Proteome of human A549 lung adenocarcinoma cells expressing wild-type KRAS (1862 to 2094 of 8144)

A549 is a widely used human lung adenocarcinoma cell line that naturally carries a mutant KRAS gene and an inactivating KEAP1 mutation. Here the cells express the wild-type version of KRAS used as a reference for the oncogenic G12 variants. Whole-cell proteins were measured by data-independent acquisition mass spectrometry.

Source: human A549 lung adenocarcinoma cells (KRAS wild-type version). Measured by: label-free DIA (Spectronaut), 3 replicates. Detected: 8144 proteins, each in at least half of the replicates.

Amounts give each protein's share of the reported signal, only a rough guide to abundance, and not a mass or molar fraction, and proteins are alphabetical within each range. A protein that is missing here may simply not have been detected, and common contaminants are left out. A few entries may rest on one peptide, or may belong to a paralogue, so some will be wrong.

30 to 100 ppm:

| Gene | Protein name |
| --- | --- |
| ABCF3 | ATP-binding cassette sub-family F member 3 |
| ABHD10 | Palmitoyl-protein thioesterase ABHD10, mitochondrial |
| ABHD12 | Lysophosphatidylserine lipase ABHD12 |
| ABI1 | Abl interactor 1 |
| ACAA2 | 3-ketoacyl-CoA thiolase, mitochondrial |
| ACTL6A | Actin-like protein 6A |
| AGFG1 | Arf-GAP domain and FG repeat-containing protein 1 |
| AKT1 | RAC-alpha serine/threonine-protein kinase |
| ANAPC7 | Anaphase-promoting complex subunit 7 |
| ANKHD1 | Ankyrin repeat and KH domain-containing protein 1 |
| ANO6 | Anoctamin-6 |
| APOO | MICOS complex subunit MIC26 |
| ATG7 | Ubiquitin-like modifier-activating enzyme ATG7 |
| ATP6V0A1 | V-type proton ATPase 116 kDa subunit a 1 |
| ATPAF2 | ATP synthase mitochondrial F1 complex assembly factor 2 |
| BABAM2 | BRISC and BRCA1-A complex member 2 |
| BCAT2 | Branched-chain-amino-acid aminotransferase, mitochondrial |
| CAB39 | Calcium-binding protein 39 |
| CCDC124 | Coiled-coil domain-containing protein 124 |
| CCDC6 | Coiled-coil domain-containing protein 6 |
| CD9 | CD9 antigen |
| CDC73 | Parafibromin |
| CDK11B | Cyclin-dependent kinase 11B |
| CDK7 | Cyclin-dependent kinase 7 |
| CDK9 | Cyclin-dependent kinase 9 |
| CDV3 | Protein CDV3 homolog |
| CELF1 | CUGBP Elav-like family member 1 |
| CEP43 | Centrosomal protein 43 |
| CHD4 | Chromodomain-helicase-DNA-binding protein 4 |
| CIAO1 | Probable cytosolic iron-sulfur protein assembly protein CIAO1 |
| CLPB | Mitochondrial disaggregase |
| CNPY2 | Protein canopy homolog 2 |
| COPS6 | COP9 signalosome complex subunit 6 |
| CORO1B | Coronin-1B |
| CPSF3 | Cleavage and polyadenylation specificity factor subunit 3 |
| CRTAP | Cartilage-associated protein |
| CWF19L1 | CWF19-like protein 1 |
| DCBLD2 | Discoidin, CUB and LCCL domain-containing protein 2 |
| DCTN4 | Dynactin subunit 4 |
| DCXR | L-xylulose reductase |
| DDRGK1 | DDRGK domain-containing protein 1 |
| DDX47 | Probable ATP-dependent RNA helicase DDX47 |
| DERL2 | Derlin-2 |
| DNAJC11 | DnaJ homolog subfamily C member 11 |
| DNAJC13 | DnaJ homolog subfamily C member 13 |
| DOCK5 | Dedicator of cytokinesis protein 5 |
| DPM3 | Dolichol-phosphate mannosyltransferase subunit 3 |
| DSG2 | Desmoglein-2 |
| ECE1 | Endothelin-converting enzyme 1 |
| EDF1 | Endothelial differentiation-related factor 1 |
| ELMO2 | Engulfment and cell motility protein 2 |
| ELOC | Elongin-C |
| ELP3 | Elongator complex protein 3 |
| EPS8 | Epidermal growth factor receptor kinase substrate 8 |
| ERAP1 | Endoplasmic reticulum aminopeptidase 1 |
| ERMP1 | Endoplasmic reticulum metallopeptidase 1 |
| EXOC7 | Exocyst complex component 7 |
| EXOSC2 | Exosome complex component RRP4 |
| EXOSC3 | Exosome complex component RRP40 |
| EXOSC6 | Exosome complex component MTR3 |
| FABP5 | Fatty acid-binding protein 5 |
| FAF1 | FAS-associated factor 1 |
| FAHD2A | Oxaloacetate tautomerase FAHD2A, mitochondrial |
| FKBP15 | FK506-binding protein 15 |
| FNTA | Protein farnesyltransferase/geranylgeranyltransferase type-1 subunit alpha |
| FXR2 | RNA-binding protein FXR2 |
| GADD45GIP1 | Large ribosomal subunit protein mL64 |
| GNB1 | Guanine nucleotide-binding protein G(I)/G(S)/G(T) subunit beta-1 |
| GPAA1 | GPI-anchor transamidase component GPAA1 |
| GPAT3 | Glycerol-3-phosphate acyltransferase 3 |
| GPHN | Gephyrin |
| GSN | Gelsolin |
| GSTZ1 | Maleylacetoacetate isomerase |
| GTF2E1 | General transcription factor IIE subunit 1 |
| HCCS | Holocytochrome c-type synthase |
| HECTD1 | E3 ubiquitin-protein ligase HECTD1 |
| HGH1 | Protein HGH1 homolog |
| HIBADH | 3-hydroxyisobutyrate dehydrogenase, mitochondrial |
| HLTF | Helicase-like transcription factor |
| HS1BP3 | HCLS1-binding protein 3 |
| HTT | Huntingtin |
| IGBP1 | Immunoglobulin-binding protein 1 |
| IK | Protein Red |
| IKBKB | Inhibitor of nuclear factor kappa-B kinase subunit beta |
| IMPA2 | Inositol monophosphatase 2 |
| IRGQ | Immunity-related GTPase family Q protein |
| IWS1 | Protein IWS1 homolog |
| KLC4 | Kinesin light chain 4 |
| LIG1 | DNA ligase 1 |
| LIMS1 | LIM and senescent cell antigen-like-containing domain protein 1 |
| LMAN2L | VIP36-like protein |
| LSG1 | Large subunit GTPase 1 homolog |
| LSS | Lanosterol synthase |
| LYPLAL1 | Lysophospholipase-like protein 1 |
| MAGT1 | Dolichyl-diphosphooligosaccharide--protein glycosyltransferase subunit MAGT1 |
| MAPK3 | Mitogen-activated protein kinase 3 |
| MARCHF5 | E3 ubiquitin-protein ligase MARCHF5 |
| MEMO1 | Protein MEMO1 |
| MRPL17 | Large ribosomal subunit protein bL17m |
| MRPL37 | Large ribosomal subunit protein mL37 |
| MRPL4 | Large ribosomal subunit protein uL4m |
| MRPL44 | Large ribosomal subunit protein mL44 |
| MRPL45 | Large ribosomal subunit protein mL45 |
| MRPS22 | Small ribosomal subunit protein mS22 |
| MRRF | Ribosome-recycling factor, mitochondrial |
| MT-ND4 | NADH-ubiquinone oxidoreductase chain 4 |
| MTA3 | Metastasis-associated protein MTA3 |
| MTCH1 | Mitochondrial carrier homolog 1 |
| MTDH | Protein LYRIC |
| MYCBP | c-Myc-binding protein |
| NAA50 | N-alpha-acetyltransferase 50 |
| NAT14 | Probable N-acetyltransferase 14 |
| NBN | Nibrin |
| NCBP3 | Nuclear cap-binding protein subunit 3 |
| NCOR2 | Nuclear receptor corepressor 2 |
| NEK9 | Serine/threonine-protein kinase Nek9 |
| NFKB2 | Nuclear factor NF-kappa-B p100 subunit |
| NNMT | Nicotinamide N-methyltransferase |
| NPC1 | NPC intracellular cholesterol transporter 1 |
| NTMT1 | N-terminal Xaa-Pro-Lys N-methyltransferase 1 |
| NUP153 | Nuclear pore complex protein Nup153 |
| NUP188 | Nucleoporin NUP188 |
| NUP214 | Nuclear pore complex protein Nup214 |
| NUP35 | Nucleoporin NUP35 |
| NUP43 | Nucleoporin Nup43 |
| NUSAP1 | Nucleolar and spindle-associated protein 1 |
| OGDH | 2-oxoglutarate dehydrogenase complex component E1 |
| PAAF1 | Proteasomal ATPase-associated factor 1 |
| PACS1 | Phosphofurin acidic cluster sorting protein 1 |
| PACSIN3 | Protein kinase C and casein kinase substrate in neurons protein 3 |
| PAPOLA | Poly(A) polymerase alpha |
| PDCD2L | Programmed cell death protein 2-like |
| PES1 | Pescadillo homolog |
| PFN2 | Profilin-2 |
| PGM2 | Phosphopentomutase |
| PGM3 | Phosphoacetylglucosamine mutase |
| PIP4K2C | Phosphatidylinositol 5-phosphate 4-kinase type-2 gamma |
| PLCG1 | 1-phosphatidylinositol 4,5-bisphosphate phosphodiesterase gamma-1 |
| PLGRKT | Plasminogen receptor (KT) |
| PLS1 | Plastin-1 |
| PMPCB | Mitochondrial-processing peptidase subunit beta |
| POLR2E | DNA-directed RNA polymerases I, II, and III subunit RPABC1 |
| PPAT | Amidophosphoribosyltransferase |
| PPCS | Phosphopantothenate--cysteine ligase |
| PPL | Periplakin |
| PPP1R7 | Protein phosphatase 1 regulatory subunit 7 |
| PPP4R3A | Serine/threonine-protein phosphatase 4 regulatory subunit 3A |
| PQBP1 | Polyglutamine-binding protein 1 |
| PRAF2 | PRA1 family protein 2 |
| PRKACA | cAMP-dependent protein kinase catalytic subunit alpha |
| PRRC1 | Protein PRRC1 |
| PRRC2C | Protein PRRC2C |
| PRTFDC1 | Phosphoribosyltransferase domain-containing protein 1 |
| PRXL2A | Peroxiredoxin-like 2A |
| PTDSS1 | Phosphatidylserine synthase 1 |
| PTGES2 | Prostaglandin E synthase 2 |
| QTRT2 | Queuine tRNA-ribosyltransferase accessory subunit 2 |
| RABGGTA | Geranylgeranyl transferase type-2 subunit alpha |
| RAP1GDS1 | Rap1 GTPase-GDP dissociation stimulator 1 |
| RBBP7 | Histone-binding protein RBBP7 |
| RBX1 | E3 ubiquitin-protein ligase RBX1 |
| RCC1 | Regulator of chromosome condensation |
| RNF40 | E3 ubiquitin-protein ligase BRE1B |
| RPE | Ribulose-phosphate 3-epimerase |
| RPS6KB1 | Ribosomal protein S6 kinase beta-1 |
| RTRAF | RNA transcription, translation and transport factor protein |
| S100A13 | Protein S100-A13 |
| SAAL1 | Protein SAAL1 |
| SCAMP4 | Secretory carrier-associated membrane protein 4 |
| SCP2 | Sterol carrier protein 2 |
| SCYL1 | N-terminal kinase-like protein |
| SDHC | Succinate dehydrogenase cytochrome b560 subunit, mitochondrial |
| SDSL | Serine dehydratase-like |
| SEC23B | Protein transport protein Sec23B |
| SEC24A | Protein transport protein Sec24A |
| SEC62 | Translocation protein SEC62 |
| SEC63 | Translocation protein SEC63 homolog |
| SEH1L | Nucleoporin SEH1 |
| SGPL1 | Sphingosine-1-phosphate lyase 1 |
| SGPP1 | Sphingosine-1-phosphate phosphatase 1 |
| SKIC2 | Superkiller complex protein 2 |
| SLC12A2 | Solute carrier family 12 member 2 |
| SLC25A10 | Mitochondrial dicarboxylate carrier |
| SLC27A2 | Long-chain fatty acid transport protein 2 |
| SLC29A1 | Equilibrative nucleoside transporter 1 |
| SLC30A1 | Proton-coupled zinc antiporter SLC30A1 |
| SLC7A1 | High affinity cationic amino acid transporter 1 |
| SMAP1 | Stromal membrane-associated protein 1 |
| SNU13 | NHP2-like protein 1 |
| SNW1 | SNW domain-containing protein 1 |
| SOD1 | Superoxide dismutase [Cu-Zn] |
| SPTLC2 | Serine palmitoyltransferase 2 |
| SRRM1 | Serine/arginine repetitive matrix protein 1 |
| SSR3 | Translocon-associated protein subunit gamma |
| STIM1 | Stromal interaction molecule 1 |
| SYMPK | Symplekin |
| SYNJ2BP | Synaptojanin-2-binding protein |
| TAP1 | Antigen peptide transporter 1 |
| TBC1D15 | TBC1 domain family member 15 |
| TBRG4 | FAST kinase domain-containing protein 4 |
| THOC2 | THO complex subunit 2 |
| THRAP3 | Thyroid hormone receptor-associated protein 3 |
| TIMM44 | Mitochondrial import inner membrane translocase subunit TIM44 |
| TOM1L1 | TOM1-like protein 1 |
| TOMM34 | Mitochondrial import receptor subunit TOM34 |
| TOMM5 | Mitochondrial import receptor subunit TOM5 homolog |
| TOR1AIP2 |  |
| TPP2 | Tripeptidyl-peptidase 2 |
| TPX2 | Targeting protein for Xklp2 |
| TRA2B | Transformer-2 protein homolog beta |
| TRAPPC3 | Trafficking protein particle complex subunit 3 |
| TRMT10C | tRNA methyltransferase 10 homolog C |
| TRMT61A | tRNA (adenine(58)-N(1))-methyltransferase catalytic subunit TRMT61A |
| TSEN34 | tRNA-splicing endonuclease subunit Sen34 |
| TTC1 | Tetratricopeptide repeat protein 1 |
| TUBAL3 | Tubulin alpha chain-like 3 |
| UBE2S | Ubiquitin-conjugating enzyme E2 S |
| UBE3C | Ubiquitin-protein ligase E3C |
| UNC93B1 | Protein unc-93 homolog B1 |
| USP47 | Ubiquitin carboxyl-terminal hydrolase 47 |
| USP8 | Ubiquitin carboxyl-terminal hydrolase 8 |
| VPS25 | Vacuolar protein-sorting-associated protein 25 |
| VPS29 | Vacuolar protein sorting-associated protein 29 |
| VPS53 | Vacuolar protein sorting-associated protein 53 homolog |
| WBP11 | WW domain-binding protein 11 |
| WDHD1 | WD repeat and HMG-box DNA-binding protein 1 |
| WDR11 | WD repeat-containing protein 11 |
| YIPF5 | Protein YIPF5 |
| YTHDF3 | YTH domain-containing family protein 3 |
| ZC3HC1 | Zinc finger C3HC-type protein 1 |
| ZFPL1 | Zinc finger protein-like 1 |
| ZNF638 | Zinc finger protein 638 |
| ZPR1 | Zinc finger protein ZPR1 |